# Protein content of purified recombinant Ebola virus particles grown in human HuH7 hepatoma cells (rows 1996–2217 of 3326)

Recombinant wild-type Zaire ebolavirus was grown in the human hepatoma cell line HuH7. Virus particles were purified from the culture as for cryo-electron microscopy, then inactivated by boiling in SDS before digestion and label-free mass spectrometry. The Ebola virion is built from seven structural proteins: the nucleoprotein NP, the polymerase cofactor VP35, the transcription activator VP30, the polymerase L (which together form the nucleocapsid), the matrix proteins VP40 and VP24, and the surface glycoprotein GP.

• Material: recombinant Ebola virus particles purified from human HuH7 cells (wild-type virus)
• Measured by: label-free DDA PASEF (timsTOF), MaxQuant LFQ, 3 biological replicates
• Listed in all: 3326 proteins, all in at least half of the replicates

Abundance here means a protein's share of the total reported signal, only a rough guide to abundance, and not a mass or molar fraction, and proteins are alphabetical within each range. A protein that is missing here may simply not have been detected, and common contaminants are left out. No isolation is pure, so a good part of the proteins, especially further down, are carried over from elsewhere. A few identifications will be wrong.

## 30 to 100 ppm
ABCB6 (ATP-binding cassette sub-family B member 6); ABCC5 (ATP-binding cassette sub-family C member 5); ACAD11 (Acyl-CoA dehydrogenase family member 11); ACAP2 (Arf-GAP with coiled-coil, ANK repeat and PH domain-containing protein 2); ACOX1 (Peroxisomal acyl-coenzyme A oxidase 1); ACVR1 (Activin receptor type-1); ACVR1B (Activin receptor type-1B); AKAP8L (A-kinase anchor protein 8-like); AKR1A1 (Aldo-keto reductase family 1 member A1); ANKFY1 (Rabankyrin-5).
AP2A2 (AP-2 complex subunit alpha-2); ARHGEF1 (Rho guanine nucleotide exchange factor 1); ARL3 (ADP-ribosylation factor-like protein 3); BABAM2 (BRISC and BRCA1-A complex member 2); BAX (Apoptosis regulator BAX); BCR (Breakpoint cluster region protein); BLMH (Bleomycin hydrolase); BYSL (Bystin); CASK (Peripheral plasma membrane protein CASK); CCDC134 (Coiled-coil domain-containing protein 134).
CCZ1/CCZ1B (Vacuolar fusion protein CCZ1 homolog); CDK4 (Cyclin-dependent kinase 4); CFAP20 (Cilia- and flagella-associated protein 20); CHD8/CHD9 (Chromodomain-helicase-DNA-binding protein 8); CHERP (Calcium homeostasis endoplasmic reticulum protein); CHKA (Choline kinase alpha); CHMP2A (Charged multivesicular body protein 2a); CHMP6 (Charged multivesicular body protein 6); CKAP2 (Cytoskeleton-associated protein 2); CLASP1 (CLIP-associating protein 1).
CLTA (Clathrin light chain A); CNOT11 (CCR4-NOT transcription complex subunit 11); CNOT7 (CCR4-NOT transcription complex subunit 7); CNP (2',3'-cyclic-nucleotide 3'-phosphodiesterase); COG4 (Conserved oligomeric Golgi complex subunit 4); COX5B (Cytochrome c oxidase subunit 5B, mitochondrial); CPT2 (Carnitine O-palmitoyltransferase 2, mitochondrial); CRK (Adapter molecule crk); CUL4A (Cullin-4A); DCTN4 (Dynactin subunit 4).
DDX56 (Probable ATP-dependent RNA helicase DDX56); DERA (Deoxyribose-phosphate aldolase); DIABLO (Diablo IAP-binding mitochondrial protein); DNAJA3 (DnaJ homolog subfamily A member 3, mitochondrial); DSG2 (Desmoglein-2); DTNA (Dystrobrevin alpha); DVL2 (Segment polarity protein dishevelled homolog DVL-2); ECI2 (Enoyl-CoA delta isomerase 2); EIF1/EIF1B (Eukaryotic translation initiation factor 1); EIF2AK2 (Interferon-induced, double-stranded RNA-activated protein kinase).
EIF4B (Eukaryotic translation initiation factor 4B); ELOVL1 (Very long chain fatty acid elongase 1); EMC7 (Endoplasmic reticulum membrane protein complex subunit 7); ERI1 (3'-5' exoribonuclease 1); EXOC2 (Exocyst complex component 2); EXOC6B (Exocyst complex component 6B); EXOC7 (Exocyst complex component 7); EXOSC5 (Exosome complex component RRP46); EXOSC8 (Exosome complex component RRP43); FMR1 (Fragile X messenger ribonucleoprotein 1).
GALNT1 (Polypeptide N-acetylgalactosaminyltransferase 1); GAMT (Guanidinoacetate N-methyltransferase); GGA1 (ADP-ribosylation factor-binding protein GGA1); GNS (N-acetylglucosamine-6-sulfatase); GPR89B/GPR89A (Golgi pH regulator B); GTF3C4 (General transcription factor 3C polypeptide 4); HEATR3 (HEAT repeat-containing protein 3); HELLS (Lymphoid-specific helicase); HERC4 (Probable E3 ubiquitin-protein ligase HERC4); HEXB (Beta-hexosaminidase subunit beta).
HTATSF1 (17S U2 SnRNP complex component HTATSF1); IDH3B (Isocitrate dehydrogenase [NAD] subunit beta, mitochondrial); IFRD2 (Interferon-related developmental regulator 2); IK (Protein Red); ILVBL (2-hydroxyacyl-CoA lyase 2); KANK1 (KN motif and ankyrin repeat domain-containing protein 1); KIF22 (Kinesin-like protein KIF22); KIN (DNA/RNA-binding protein KIN17); KNTC1 (Kinetochore-associated protein 1); KRR1 (KRR1 small subunit processome component homolog).
LAMTOR1 (Ragulator complex protein LAMTOR1); LANCL2 (LanC-like protein 2); LEO1 (RNA polymerase-associated protein LEO1); LHFPL2 (LHFPL tetraspan subfamily member 2 protein); LIMA1 (LIM domain and actin-binding protein 1); LMNB2 (Lamin-B2); LRP1 (Prolow-density lipoprotein receptor-related protein 1); LRRC40 (Leucine-rich repeat-containing protein 40); MAK16 (Protein MAK16 homolog); MAP2K1 (Dual specificity mitogen-activated protein kinase kinase 1).
MAP2K4 (Dual specificity mitogen-activated protein kinase kinase 4); MAPRE2 (Microtubule-associated protein RP/EB family member 2); MCAM (Cell surface glycoprotein MUC18); MEP1A (Meprin A subunit alpha); MLST8 (Target of rapamycin complex subunit LST8); MPDU1 (Mannose-P-dolichol utilization defect 1 protein); MRPL41 (Large ribosomal subunit protein mL41); MRPL46 (Large ribosomal subunit protein mL46); MRPS15 (Small ribosomal subunit protein uS15m); MTAP (S-methyl-5'-thioadenosine phosphorylase).
MTOR (Serine/threonine-protein kinase mTOR); MTX1 (Metaxin-1); MYO1D (Unconventional myosin-Id); NAA10 (N-alpha-acetyltransferase 10); NCK1 (SH2/SH3 adapter protein NCK1); NDUFS7 (NADH dehydrogenase [ubiquinone] iron-sulfur protein 7, mitochondrial); NEMF (Ribosome quality control complex subunit NEMF); NFKB1 (Nuclear factor NF-kappa-B p105 subunit); NFKB2 (Nuclear factor NF-kappa-B p100 subunit); NOP16 (Nucleolar protein 16).
NUCB1 (Nucleobindin-1); NUDT4/NUDT4B (Diphosphoinositol polyphosphate phosphohydrolase 2); NUP37 (Nucleoporin Nup37); NUP58 (Nucleoporin p58/p45); OGFR (Opioid growth factor receptor); ORC5 (Origin recognition complex subunit 5); ORMDL3 (ORM1-like protein 3); OSBPL3 (Oxysterol-binding protein-related protein 3); P4HA2 (Prolyl 4-hydroxylase subunit alpha-2); PACSIN3 (Protein kinase C and casein kinase substrate in neurons protein 3).
PAK1IP1 (p21-activated protein kinase-interacting protein 1); PALLD (Palladin); PCK2 (Phosphoenolpyruvate carboxykinase [GTP], mitochondrial); PDCD11 (Protein RRP5 homolog); PDCD2 (Programmed cell death protein 2); PDIA5 (Protein disulfide-isomerase A5); PDS5A (Sister chromatid cohesion protein PDS5 homolog A); PIK3C2B (Phosphatidylinositol 4-phosphate 3-kinase C2 domain-containing subunit beta); PIP4K2C (Phosphatidylinositol 5-phosphate 4-kinase type-2 gamma); PLAA (Phospholipase A-2-activating protein).
POLDIP2 (Polymerase delta-interacting protein 2); POLR1B (DNA-directed RNA polymerase I subunit RPA2); PPAT (Amidophosphoribosyltransferase); PPP4C (Serine/threonine-protein phosphatase 4 catalytic subunit); PPP6R3 (Serine/threonine-protein phosphatase 6 regulatory subunit 3); PREB (Guanine nucleotide-exchange factor SEC12); PRPSAP2 (Phosphoribosyl pyrophosphate synthase-associated protein 2); PSMD10 (26S proteasome non-ATPase regulatory subunit 10); PSMF1 (Proteasome inhibitor PI31 subunit); PWP2 (Periodic tryptophan protein 2 homolog).
PXN (Paxillin); QKI (KH domain-containing RNA-binding protein QKI); QNG1 (Queuosine 5'-phosphate N-glycosylase/hydrolase); RAB11FIP1 (Rab11 family-interacting protein 1); RAB23 (Ras-related protein Rab-23); RAB3B (Ras-related protein Rab-3B); RAB3D (Ras-related protein Rab-3D); RAP1A (Ras-related protein Rap-1A); RBM22 (Pre-mRNA-splicing factor RBM22); RBM42 (RNA-binding protein 42).
RBM47 (RNA-binding protein 47); RBX1 (E3 ubiquitin-protein ligase RBX1); RICTOR (Rapamycin-insensitive companion of mTOR); RO60 (RNA-binding protein RO60); RP2 (Protein XRP2); RPAP3 (RNA polymerase II-associated protein 3); SAMM50 (Sorting and assembly machinery component 50 homolog); SARS2 (Serine--tRNA ligase, mitochondrial); SCYL1 (N-terminal kinase-like protein); SDF4 (45 kDa calcium-binding protein).
SDHA (Succinate dehydrogenase [ubiquinone] flavoprotein subunit, mitochondrial); SEH1L (Nucleoporin SEH1); SERPINA5 (Plasma serine protease inhibitor); SF3A2 (Splicing factor 3A subunit 2); SHTN1 (Shootin-1); SLC23A2 (Solute carrier family 23 member 2); SLC44A1 (Choline transporter-like protein 1); SMARCAD1 (SWI/SNF-related matrix-associated actin-dependent regulator of chromatin subfamily A containing DEAD/H box 1); SMG5 (Nonsense-mediated mRNA decay factor SMG5); SMU1 (WD40 repeat-containing protein SMU1).
SMYD2 (N-lysine methyltransferase SMYD2); SNX1 (Sorting nexin-1); SNX33 (Sorting nexin-33); SNX9 (Sorting nexin-9); SRRM1 (Serine/arginine repetitive matrix protein 1); STBD1 (Starch-binding domain-containing protein 1); STX18 (Syntaxin-18); STX5 (Syntaxin-5); STXBP4 (Syntaxin-binding protein 4); SUCLA2 (Succinate--CoA ligase [ADP-forming] subunit beta, mitochondrial).
SUCLG2 (Succinate--CoA ligase [GDP-forming] subunit beta, mitochondrial); SUPT6H (Transcription elongation factor SPT6); SUZ12 (Polycomb protein SUZ12); TAOK1 (Serine/threonine-protein kinase TAO1); TBRG4 (FAST kinase domain-containing protein 4); TGFBI (Transforming growth factor-beta-induced protein ig-h3); TIMM50 (Mitochondrial import inner membrane translocase subunit TIM50); TKT (Transketolase); TMEM106B (Transmembrane protein 106B); TMEM165 (Putative divalent cation/proton antiporter TMEM165).
TMEM205 (Transmembrane protein 205); TRAF4 (TNF receptor-associated factor 4); TRMT112 (Multifunctional methyltransferase subunit TRM112-like protein); TUBGCP2 (Gamma-tubulin complex component 2); TXNRD1 (Thioredoxin reductase 1, cytoplasmic); UBE3A (Ubiquitin-protein ligase E3A); UBR5 (E3 ubiquitin-protein ligase UBR5); UBXN4 (UBX domain-containing protein 4); UBXN6 (UBX domain-containing protein 6); UCK2 (Uridine-cytidine kinase 2).
UGP2 (UTP--glucose-1-phosphate uridylyltransferase); UNC119B (Protein unc-119 homolog B); UNC45A (Protein unc-45 homolog A); WDR12 (Ribosome biogenesis protein WDR12); WWP2 (NEDD4-like E3 ubiquitin-protein ligase WWP2); YME1L1 (ATP-dependent zinc metalloprotease YME1L1); YOD1 (Ubiquitin thioesterase OTU1); YTHDC2 (3'-5' RNA helicase YTHDC2); YTHDF3 (YTH domain-containing family protein 3); ZC3H15 (Zinc finger CCCH domain-containing protein 15).

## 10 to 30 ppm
ACP2 (Lysosomal acid phosphatase); COG3 (Conserved oligomeric Golgi complex subunit 3); ERAP1 (Endoplasmic reticulum aminopeptidase 1); EXOC5 (Exocyst complex component 5); FANCD2 (Fanconi anemia group D2 protein); FGFR4 (Fibroblast growth factor receptor 4); GLO1 (Lactoylglutathione lyase); IMPDH1 (Inosine-5'-monophosphate dehydrogenase 1); PALM2AKAP2 (PALM2-AKAP2 fusion protein); PRRC1 (Protein PRRC1); SLC25A18 (Mitochondrial glutamate carrier 2); ZC3H7A (Zinc finger CCCH domain-containing protein 7A).